== Mus musculus Bcl7b (B-cell CLL/lymphoma 7 protein family member B) ==

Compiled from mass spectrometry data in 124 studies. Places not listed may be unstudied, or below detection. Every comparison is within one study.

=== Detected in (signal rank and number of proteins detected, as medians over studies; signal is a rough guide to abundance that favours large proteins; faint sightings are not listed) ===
immortalized bone marrow-derived macrophages — no. 280 of 3200 (2 studies, 240 to 320)
intestinal epithelial cells — no. 930 of 7300 (1 study)
pancreatic cancer organoids — no. 1400 of 5100 (1 study)
thymus — no. 1800 of 7900 (2 studies, 1700 to 1900)
mast cells — no. 1900 of 6600 (1 study)
KP-1 cells — no. 1600 of 3600 (1 study)
glomerulus — no. 2200 of 6300 (3 studies, 1100 to 2400)
microglia — no. 2300 of 6300 (7 studies, 1300 to 3900)
pluripotent stem cells — no. 2400 of 7000 (1 study)
pancreatic cancer cells — no. 2500 of 7100 (1 study)
marginal zone B cells — no. 2100 of 4900 (1 study)
splenic marginal zone B cells — no. 2100 of 4900 (1 study)
mIMCD3 cells — no. 2200 of 5400 (1 study)
spleen — no. 2800 of 8500 (4 studies, 2000 to 5400)
kidney glomerulus — no. 2900 of 8800 (1 study)
BMA3.1A7 cells — no. 2400 of 5500 (1 study)
hematopoietic progenitor cells — no. 2600 of 6600 (1 study)
neural retina — no. 2400 of 5300 (1 study)
spleen T cells — no. 1900 of 3300 (1 study)
spleen B cells — no. 2600 of 5900 (2 studies, 1800 to 3300)
B cells — no. 2600 of 6000 (1 study)
lung — no. 3300 of 9100 (3 studies, 1100 to 4500)
embryonic stem cells — no. 2600 of 5700 (9 studies, middle half 2400 to 3500)
naive CD8+ T cells — no. 2400 of 4700 (2 studies, 2300 to 2400)
T cells — no. 2700 of 6100 (3 studies, 1600 to 2900)
bone marrow-derived macrophages — no. 2800 of 6200 (5 studies, 2400 to 3600)
BV-2 cells — no. 3000 of 7100 (2 studies, 1900 to 4000)
spinal cord stem cell cultures — no. 3200 of 7700 (1 study)
KPK cells — no. 2200 of 3700 (1 study)
CD4+ T cells — no. 3100 of 7100 (5 studies, 1100 to 4000)
CD8+ T cells — no. 3100 of 6800 (7 studies, 1800 to 4000)
kidney tubules — no. 2800 of 5600 (1 study)
IMG microglial cells — no. 3300 of 7700 (2 studies, 2600 to 4100)
hepatocytes — no. 2800 of 5300 (2 studies, 2700 to 2900)
natural killer cells — no. 2700 of 4600 (1 study)
heart — no. 3100 of 6000 (1 study)
cultured microglia — no. 3400 of 7000 (1 study)
colon — no. 3900 of 8800 (1 study)
embryonic fibroblasts — no. 3600 of 7100 (4 studies, 3100 to 4100)
Paneth cells (Mus musculus with Salmonella enterica) — no. 2900 of 4600 (1 study)
round spermatids — no. 3600 of 7000 (1 study)
Paneth cells — no. 3000 of 4600 (1 study)
retina — no. 2900 of 4500 (3 studies, 1500 to 3100)
Neuro-2a cells — no. 3200 of 5200 (2 studies, 2400 to 4000)
adipose tissue — no. 3600 of 6500 (1 study)
cytotoxic T cells — no. 3800 of 6800 (2 studies, 3700 to 3800)
MEF cells — no. 3400 of 5100 (1 study)
cortical GFP-negative cells — no. 3200 of 4700 (1 study)
spinal cord neural stem cells — no. 3500 of 5400 (1 study)
B16-F10 cells — no. 4100 of 7400 (1 study)
activated B cells — no. 4300 of 7800 (2 studies, 4100 to 4500)
γδT17 cells — no. 3800 of 6100 (1 study)
spermatogonia — no. 4200 of 7300 (1 study)
MutuDC cells — no. 4000 of 6400 (1 study)
colon epithelial cells — no. 3800 of 5800 (2 studies, 3000 to 4600)
NIH-3T3 cells — no. 3900 of 5700 (1 study)
testis — no. 4800 of 8400 (3 studies, 2800 to 4800)
E0771 cells — no. 4000 of 6000 (1 study)
hippocampus — no. 4400 of 7000 (2 studies, 3900 to 4900)
ovary — no. 4700 of 7900 (1 study)
liver sinusoidal endothelial cells — no. 4300 of 6500 (1 study)
CGR8 cells — no. 4100 of 6000 (1 study)
thoracic aorta — no. 4800 of 7900 (1 study)
brain — no. 4800 of 7600 (2 studies, 4200 to 5300)
spermatocytes — no. 4700 of 7000 (1 study)
spinal cord macrophages — no. 5300 of 8400 (1 study)
blood progenitor cells — no. 5400 of 8300 (1 study)
fibroblasts — no. 5400 of 7900 (1 study)
hepatoma cells — no. 5600 of 8600 (1 study)

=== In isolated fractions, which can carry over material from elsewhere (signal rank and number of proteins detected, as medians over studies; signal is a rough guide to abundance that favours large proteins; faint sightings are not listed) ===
embryonic stem cells, nucleus — no. 1300 of 6700 (1 study)

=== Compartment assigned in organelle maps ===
nuclear chromatin — E14TG2a cells
chromatin — E14TG2a cells

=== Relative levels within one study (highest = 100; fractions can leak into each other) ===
microglia 100, cultured microglia 12, BV-2 cells 11
fractions of neural stem cells: nucleus 100, whole 33, cytosol 20

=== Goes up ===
wild-type C. rodentium-attached cells (6 dpi) vs uninfected [EpCAM+ colonic epithelial cells sorted from distal colon of C57BL/6 mice]: 1.6× (n=3)
CRM12 C. rodentium-attached cells (6 dpi) vs uninfected [EpCAM+ colonic epithelial cells sorted from distal colon of C57BL/6 mice]: 1.5× (n=3)
CYLD-deficient vs wild-type, day 4 of reprogramming [mouse embryonic fibroblasts and early iPSC colonies during reprogramming with Yamanaka factors]: 1.8× (n=3)
wild-type Citrobacter rodentium infection vs uninfected [intestinal epithelial cells isolated from the colon of mice]: 1.7× (n=2)
IL-4 vs untreated [cultured primary mouse mast cells]: 1.5× (n=4)
low arginine vs normal arginine medium, both with DMSO [mouse MBEC4 brain microvascular endothelial cells]: 1.9× (n=3)
low arginine vs normal arginine medium, both with GCN2iB [mouse MBEC4 brain microvascular endothelial cells]: 1.7× (n=3)
zygotene vs leptotene spermatocytes [sorted male germ cells from mouse testis]: 2.3× (n=3)

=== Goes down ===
anti-CD40 + IL-4 (40 h) vs naive [B cells purified from lymph nodes of adult C57BL/6 mice]: 1.5× (n=3)
anti-IgM (40 h) vs naive [B cells purified from lymph nodes of adult C57BL/6 mice]: 1.7× (n=3)
anti-IgM + anti-CD40 (40 h) vs naive [B cells purified from lymph nodes of adult C57BL/6 mice]: 2× (n=3)
anti-IgM + anti-CD40 + IL-4 (40 h) vs naive [B cells purified from lymph nodes of adult C57BL/6 mice]: 2× (n=3)
anti-IgM + IL-4 (40 h) vs naive [B cells purified from lymph nodes of adult C57BL/6 mice]: 2× (n=3)
FOXK1 overexpression vs empty vector, both activated with CD3/CD28 for 48 h [primary CD4+ T cells from mice transduced with a Foxk1 vector vs primary CD4+ T cells from mice transduced with an empty vector]: 1.8× (n=4)
CD3/CD28 activation for 48 h vs non-stimulated, empty vector [primary CD4+ T cells from mice transduced with an empty vector]: 1.8× (n=4)
day 3 vs day 0 of reprogramming, CYLD-deficient [mouse embryonic fibroblasts and early iPSC colonies during reprogramming with Yamanaka factors]: 1.7× (n=3)
treated vs untreated [ileum of mice]: quantified only in ileum untreated (n=8)
24 h 2D culture of primary hepatocytes vs whole liver [primary hepatocytes isolated from liver of adult male C57BL/6NTac mice and 2D-cultured vs liver of adult male C57BL/6NTac mice]: 4.7× (n=8)
IFN-γ and LPS (24 h) vs untreated [mouse RAW264.7 macrophage cell line]: 2.1× (n=3, technical repeats)
round spermatids vs late diplotene spermatocytes [sorted male germ cells from mouse testis]: 1.9× (n=3)

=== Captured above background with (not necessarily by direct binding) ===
Smarca5-FLAG pull-down vs untagged wild-type control pull-down [anti-FLAG pull-downs from nuclear lysates of mouse embryonic stem cells]: quantified only in Smarca5-FLAG (n=3)

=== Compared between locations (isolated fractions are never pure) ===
nucleus vs whole cell input [mouse neural stem cells]: 3× higher (n=4)
nucleus vs cytosol [mouse neural stem cells]: 4.5× higher (n=4)

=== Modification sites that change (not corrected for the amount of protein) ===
S108 phosphorylation (Q921K9): insulin (100 nM, 10 min) vs no insulin, in control cells [mouse 3T3-L1 adipocytes differentiated in culture]: 3.1× lower (n=6)
S111 phosphorylation (Q921K9): JAK2 V617F vs wild-type JAK2, both untreated [mouse Ba/F3 pro-B cells expressing JAK2]: 3.2× higher (n=4)
S112 phosphorylation (Q921K9): quizartinib (24 h) vs untreated [mouse Ba/F3 cells expressing FLT3-ITD with the insertion in the juxtamembrane domain]: 2.1× higher (n=4)
S112 phosphorylation (Q921K9): 72 h of epiblast-like cell induction vs untreated [mouse embryonic stem cells (E14TG2a) differentiated towards epiblast-like cells]: 3× lower (n=4)
S112 phosphorylation (Q921K9): etoposide (0.5 µM, 4 h) vs untreated [mouse embryonic stem cells grown in SILAC medium]: 1.6× lower (n=2)
S114 phosphorylation (Q921K9): chronic insulin vs untreated, both insulin-stimulated [mouse 3T3-L1 adipocytes differentiated in culture]: 1.9× higher (n=4)
S118 phosphorylation (Q921K9): chronic insulin vs untreated, both insulin-stimulated [mouse 3T3-L1 adipocytes differentiated in culture]: 1.7× higher (n=4)
S122 phosphorylation (Q921K9): chronic insulin vs untreated, both insulin-stimulated [mouse 3T3-L1 adipocytes differentiated in culture]: 1.9× higher (n=4)
S122 phosphorylation (Q921K9): 72 h of epiblast-like cell induction vs untreated [mouse embryonic stem cells (E14TG2a) differentiated towards epiblast-like cells]: 3.3× lower (n=4)
S134 phosphorylation (Q921K9): JAK2 V617F vs wild-type JAK2, both untreated [mouse Ba/F3 pro-B cells expressing JAK2]: quantified only in WT untreated (n=4)
S134 phosphorylation (Q921K9): EPO vs untreated, wild-type JAK2 [mouse Ba/F3 pro-B cells expressing JAK2]: 1.9× lower (n=4)
S134 phosphorylation (Q921K9): Ybx1 shRNA knockdown vs non-targeting shRNA [mouse Ba/F3 pro-B cells expressing JAK2 V617F]: 1.7× higher (n=4)
S134 phosphorylation (Q921K9): quizartinib (24 h) vs untreated [mouse Ba/F3 cells expressing FLT3-ITD with the insertion in the juxtamembrane domain]: 2.2× higher (n=4)
S148 phosphorylation (Q921K9): antimycin A vs untreated, both insulin-stimulated [mouse 3T3-L1 adipocytes differentiated in culture]: 2.1× higher (n=4)
S148 phosphorylation (Q921K9): dexamethasone vs untreated, both unstimulated [mouse 3T3-L1 adipocytes differentiated in culture]: 1.7× higher (n=4)
S148 and/or S152 phosphorylation (Q921K9): EPO vs untreated, wild-type JAK2 [mouse Ba/F3 pro-B cells expressing JAK2]: 1.9× lower (n=4)
S148 and/or S152 phosphorylation (Q921K9): ruxolitinib and EPO vs EPO alone, wild-type JAK2 [mouse Ba/F3 pro-B cells expressing JAK2]: 1.7× higher (n=4)
S152 phosphorylation (Q921K9): dexamethasone vs untreated, both unstimulated [mouse 3T3-L1 adipocytes differentiated in culture]: 1.9× higher (n=4)
S152 phosphorylation (Q921K9): antimycin A vs untreated, both unstimulated [mouse 3T3-L1 adipocytes differentiated in culture]: 2.2× higher (n=4)
T173 phosphorylation (Q921K9): chronic insulin vs untreated, both insulin-stimulated [mouse 3T3-L1 adipocytes differentiated in culture]: 4.1× higher (n=4)